ATP-sensitive inward rectifier potassium channel 8 (KCNJ8) in Homo sapiens

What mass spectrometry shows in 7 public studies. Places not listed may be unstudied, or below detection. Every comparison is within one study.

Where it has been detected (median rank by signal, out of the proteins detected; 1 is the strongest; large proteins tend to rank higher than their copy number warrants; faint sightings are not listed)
left ventricle | #3400 of 6700 (2 studies, 3100 to 3800)

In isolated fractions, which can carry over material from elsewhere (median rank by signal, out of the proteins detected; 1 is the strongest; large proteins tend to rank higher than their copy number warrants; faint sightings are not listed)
neuroblastoma xenograft, plasma membrane | #840 of 4300 (1 study)

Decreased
human HMC3 microglial cells | narciclasine (24 h) vs DMSO | quantified only in DMSO control (n=3)
human induced pluripotent stem cells 201B7 vs human dermal fibroblasts HDF1388 in culture | iPSC 201B7 vs parental dermal fibroblasts | quantified only in Fibroblasts (n=3)

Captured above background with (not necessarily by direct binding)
BirA*-FLAG bait BioID streptavidin pull-downs from human Flp-In T-REx 293 cells | Kir2.1 Δ314-315 mutant BioID vs transmembrane control BioID | quantified only in Kir2.1 mutant (n=3)

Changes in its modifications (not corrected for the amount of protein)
S6 phosphorylation (Q15842): human cardiac myocytes (HCM) in culture | 10% serum (10 min) vs untreated | 5.6x lower (n=4)